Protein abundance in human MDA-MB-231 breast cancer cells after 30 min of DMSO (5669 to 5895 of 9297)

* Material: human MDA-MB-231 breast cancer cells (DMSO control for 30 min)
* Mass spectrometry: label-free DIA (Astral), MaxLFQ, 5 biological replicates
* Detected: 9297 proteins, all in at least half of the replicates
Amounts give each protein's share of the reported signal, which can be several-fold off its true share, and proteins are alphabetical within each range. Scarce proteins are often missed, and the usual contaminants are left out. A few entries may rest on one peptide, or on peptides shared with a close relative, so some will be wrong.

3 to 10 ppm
Lysosomal cobalamin transporter ABCD4 (ABCD4); Activator of basal transcription 1 (ABT1); Actin maturation protease (ACTMAP); Disintegrin and metalloproteinase domain-containing protein 15 (ADAM15); Protein argonaute-1 (AGO1); Angiomotin-like protein 1 (AMOTL1); Angiomotin-like protein 2 (AMOTL2); Ankyrin repeat domain-containing protein 16 (ANKRD16); DNA dC->dU-editing enzyme APOBEC-3B (APOBEC3B); Rho guanine nucleotide exchange factor 40 (ARHGEF40); AT-rich interactive domain-containing protein 1B (ARID1B); Autophagy-related protein 9A (ATG9A); Phospholipid-transporting ATPase IH (ATP11A).
BAG family molecular chaperone regulator 4 (BAG4); Bublin coiled-coil protein (BBLN); Bridge-like lipid transfer protein family member 3B (BLTP3B); Bisphosphoglycerate mutase (BPGM); Bromodomain and PHD finger-containing protein 3 (BRPF3); UPF0235 protein C15orf40 (C15orf40); C1GALT1-specific chaperone 1 (C1GALT1C1); Phospholipid transfer protein C2CD2L (C2CD2L); UPF0461 protein C5orf24 (C5orf24); Caspase activity and apoptosis inhibitor 1 (CAAP1); Calcium/calmodulin-dependent protein kinase type IV (CAMK4); Guided entry of tail-anchored proteins factor CAMLG (CAMLG); Protein CASC3 (CASC3).
Protein Daple (CCDC88C); G1/S-specific cyclin-D3 (CCND3); Cyclin-L1 (CCNL1); Cell cycle progression protein 1 (CCPG1); Centromere protein C (CENPC); Centrosomal protein of 170 kDa protein B (CEP170B); Centrosome-associated protein 350 (CEP350); Cilia- and flagella-associated protein 97 (CFAP97); N-chimaerin (CHN1); Chondroitin sulfate synthase 2 (CHPF); Chromosome transmission fidelity protein 18 homolog (CHTF18); Cytosolic iron-sulfur assembly component 3 (CIAO3); CBY1-interacting BAR domain-containing protein 1 (CIBAR1).
Cytoskeleton-associated protein 2-like (CKAP2L); CLK4-associating serine/arginine rich protein (CLASRP); Clusterin (CLU); C-Maf-inducing protein (CMIP); Catechol O-methyltransferase domain-containing protein 1 (COMTD1); Coronin-2B (CORO2B); Cytoplasmic polyadenylation element-binding protein 4 (CPEB4); Ceramide-1-phosphate transfer protein (CPTP); EF-hand calcium-binding domain-containing protein 4B (CRACR2A); Lambda-crystallin homolog (CRYL1); RNA polymerase II subunit A C-terminal domain phosphatase (CTDP1); Cytoplasmic tRNA 2-thiolation protein 1 (CTU1); CXXC-type zinc finger protein 1 (CXXC1).
Cysteine and histidine-rich protein 1 (CYHR1); Dynactin subunit 5 (DCTN5); Differentially expressed in FDCP 6 homolog (DEF6); Desumoylating isopeptidase 1 (DESI1); DIS3-like exonuclease 1 (DIS3L); DnaJ homolog subfamily C member 16 (DNAJC16); Dipeptidyl peptidase 2 (DPP7); D-aminoacyl-tRNA deacylase 2 (DTD2); Dual specificity protein phosphatase 14 (DUSP14); Dual specificity tyrosine-phosphorylation-regulated kinase 1A (DYRK1A); Enoyl-CoA hydratase domain-containing protein 3, mitochondrial (ECHDC3); Eukaryotic translation initiation factor 5A-2 (EIF5A2); DNA excision repair protein ERCC-1 (ERCC1).
Endoplasmic reticulum metallopeptidase 1 (ERMP1); Glycosaminoglycan xylosylkinase (FAM20B); F-box only protein 2 (FBXO2); F-box/WD repeat-containing protein 5 (FBXW5); Fidgetin-like protein 1 (FIGNL1); Folliculin (FLCN); Forkhead box protein P1 (FOXP1); Fucose-1-phosphate guanylyltransferase (FPGT); FERM domain-containing protein 4A (FRMD4A); FERM domain-containing protein 5 (FRMD5); FUN14 domain-containing protein 1 (FUNDC1); Galactocerebrosidase (GALC); GAS2-like protein 1 (GAS2L1).
Guanylate-binding protein 4 (GBP4); Glycerophosphodiester phosphodiesterase 1 (GDE1); FAD-linked sulfhydryl oxidase ALR (GFER); General transcription factor 3C polypeptide 1 (GTF3C1); Glucoside xylosyltransferase 1 (GXYLT1); HEAT repeat-containing protein 6 (HEATR6); Probable E3 ubiquitin-protein ligase HECTD4 (HECTD4); Hypoxia-inducible factor 1-alpha inhibitor (HIF1AN); BLOC-2 complex member HPS6 (HPS6); Voltage-gated hydrogen channel 1 (HVCN1); Iron-sulfur cluster assembly factor IBA57, mitochondrial (IBA57); Intermediate filament family orphan 2 (IFFO2); Interferon-induced helicase C domain-containing protein 1 (IFIH1).
Intraflagellar transport protein 70A (IFT70A); Integrator complex subunit 10 (INTS10); Iron-sulfur cluster assembly 1 homolog, mitochondrial (ISCA1); Kelch repeat and BTB domain-containing protein 4 (KBTBD4); BTB/POZ domain-containing protein KCTD3 (KCTD3); Lysine-specific demethylase 2A (KDM2A); Lysine-specific demethylase 5A (KDM5A); Kelch domain-containing protein 10 (KLHDC10); Protein lin-52 homolog (LIN52); Lysophospholipid acyltransferase 5 (LPCAT3); Acyl-CoA:lysophosphatidylglycerol acyltransferase 1 (LPGAT1); Protein LRATD2 (LRATD2); Volume-regulated anion channel subunit LRRC8C (LRRC8C).
E3 ubiquitin-protein transferase MAEA (MAEA); Mitogen-activated protein kinase 8 (MAPK8); Mediator of RNA polymerase II transcription subunit 16 (MED16); Mediator of RNA polymerase II transcription subunit 28 (MED28); Mitochondrial fission factor (MFF); Monoglyceride lipase (MGLL); Mitoguardin 1 (MIGA1); Ubiquitin carboxyl-terminal hydrolase MINDY-3 (MINDY3); GATOR2 complex protein MIOS (MIOS); Cobalamin trafficking protein CblD (MMADHC); Large ribosomal subunit protein bL20m (MRPL20); Methionine-R-sulfoxide reductase B3 (MSRB3); Macrophage-stimulating protein receptor (MST1R).
Metallothionein-1F (MT1F); Mitochondrial amidoxime reducing component 2 (MTARC2); Mitochondrial fission process protein 1 (MTFP1); Methylenetetrahydrofolate reductase (NADPH) (MTHFR); Phosphatidylinositol-3,5-bisphosphate 3-phosphatase MTMR2 (MTMR2); Phosphatidylinositol-3,5-bisphosphate 3-phosphatase MTMR3 (MTMR3); Myotubularin-related protein 9 (MTMR9); Unconventional myosin-XIX (MYO19); NEDD4-binding protein 1 (N4BP1); N-acylethanolamine-hydrolyzing acid amidase (NAAA); NAD kinase (NADK); Alpha-N-acetylglucosaminidase (NAGLU); NADH dehydrogenase (ubiquinone) complex I, assembly factor 6 (NDUFAF6).
Protein arginine methyltransferase NDUFAF7, mitochondrial (NDUFAF7); Neugrin (NGRN); Nucleolar protein 9 (NOP9); GATOR1 complex protein NPRL3 (NPRL3); Nuclear receptor subfamily 2 group F member 6 (NR2F6); Non-structural maintenance of chromosomes element 3 homolog (NSMCE3); Non-structural maintenance of chromosomes element 4 homolog A (NSMCE4A); Overexpressed in colon carcinoma 1 protein (OCC1); 3-oxoacyl-[acyl-carrier-protein] synthase, mitochondrial (OXSM); Transmembrane prolyl 4-hydroxylase (P4HTM); Protocadherin beta-11 (PCDHB11); Proprotein convertase subtilisin/kexin type 9 (PCSK9); Protein PET100 homolog, mitochondrial (PET100).
Phosphorylase b kinase regulatory subunit alpha, skeletal muscle isoform (PHKA1); Phosphatidylinositol 4-phosphate 5-kinase type-1 alpha (PIP5K1A); Puratrophin-1 (PLEKHG4); DNA polymerase epsilon subunit 2 (POLE2); DNA-directed RNA polymerases I, II, and III subunit RPABC4 (POLR2K); DNA-directed RNA polymerase III subunit RPC3 (POLR3C); DNA-directed RNA polymerase III subunit RPC5 (POLR3E); Prolyl endopeptidase-like (PREPL); 5'-AMP-activated protein kinase subunit beta-2 (PRKAB2); 5'-AMP-activated protein kinase subunit gamma-2 (PRKAG2); Exopolyphosphatase PRUNE1 (PRUNE1); Receptor-type tyrosine-protein phosphatase S (PTPRS); Pygopus homolog 2 (PYGO2).
Rab-3A-interacting protein (RAB3IP); Ras-specific guanine nucleotide-releasing factor RalGPS2 (RALGPS2); Ras association domain-containing protein 4 (RASSF4); RanBP-type and C3HC4-type zinc finger-containing protein 1 (RBCK1); Probable RNA-binding protein 19 (RBM19); Inactive rhomboid protein 2 (RHBDF2); Rhophilin-2 (RHPN2); Receptor-interacting serine/threonine-protein kinase 4 (RIPK4); Lysine-specific demethylase 9 (RSBN1); Regulator of telomere elongation helicase 1 (RTEL1); Protein Smaug homolog 1 (SAMD4A); Vesicle transport protein SFT2B (SFT2D2); SKA complex subunit 1 (SKA1).
Spindle and kinetochore-associated protein 3 (SKA3); Solute carrier family 38 member 10 (SLC38A10); Sodium- and chloride-dependent glycine transporter 1 (SLC6A9); Cationic amino acid transporter 2 (SLC7A2); Schlafen family member 13 (SLFN13); SWI/SNF-related matrix-associated actin-dependent regulator of chromatin subfamily D member 1 (SMARCD1); Sphingomyelin phosphodiesterase 2 (SMPD2); Sorting nexin-16 (SNX16); Sorting nexin-33 (SNX33); Extracellular superoxide dismutase [Cu-Zn] (SOD3); Spatacsin (SPG11); Spindlin interactor and repressor of chromatin-binding protein (SPINDOC); Protein sprouty homolog 2 (SPRY2).
SPRY domain-containing protein 4 (SPRYD4); Microtubule nucleation factor SSNA1 (SSNA1); START domain-containing protein 10 (STARD10); StAR-related lipid transfer protein 13 (STARD13); Serine/threonine-protein kinase STK11 (STK11); Serine/threonine-protein kinase 17B (STK17B); Serine/threonine-protein kinase 38-like (STK38L); Syntaxin-binding protein 5 (STXBP5); Suppressor of fused homolog (SUFU); Transcriptional adapter 3 (TADA3); Transcription initiation factor TFIID subunit 9B (TAF9B); tRNA (guanosine(18)-2'-O)-methyltransferase TARBP1 (TARBP1); TBC1 domain family member 8B (TBC1D8B).
Terminal nucleotidyltransferase 4B (TENT4B); Transcription factor AP-4 (TFAP4); Transforming growth factor-beta-induced protein ig-h3 (TGFBI); Transducin-like enhancer protein 1 (TLE1); Transmembrane emp24 domain-containing protein 3 (TMED3); Transmembrane protein 115 (TMEM115); BOS complex subunit TMEM147 (TMEM147); Transmembrane protein 184C (TMEM184C); Tumor necrosis factor receptor superfamily member 21 (TNFRSF21); Tumor necrosis factor ligand superfamily member 10 (TNFSF10); Poly [ADP-ribose] polymerase tankyrase-1 (TNKS); Transcriptional-regulating factor 1 (TRERF1); TSC22 domain family protein 2 (TSC22D2).
Tetratricopeptide repeat protein 13 (TTC13); Tubulin alpha-1A chain (TUBA1A); Ubiquitin-conjugating enzyme E2 J1 (UBE2J1); UbiA prenyltransferase domain-containing protein 1 (UBIAD1); E3 ubiquitin-protein ligase UHRF2 (UHRF2); RING finger protein unkempt homolog (UNK); Ubiquitin carboxyl-terminal hydrolase 32 (USP32); Vacuolar protein sorting-associated protein 8 homolog (VPS8); von Willebrand factor A domain-containing protein 8 (VWA8); WD repeat-containing protein 76 (WDR76); Protein WWC2 (WWC2); NEDD4-like E3 ubiquitin-protein ligase WWP1 (WWP1); Endoribonuclease YbeY (YBEY).
Protein yippee-like 5 (YPEL5); Palmitoyltransferase ZDHHC13 (ZDHHC13); Lateral signaling target protein 2 homolog (ZFYVE28); Zinc finger protein 281 (ZNF281); Zinc finger protein 579 (ZNF579); Zinc finger protein 76 (ZNF76).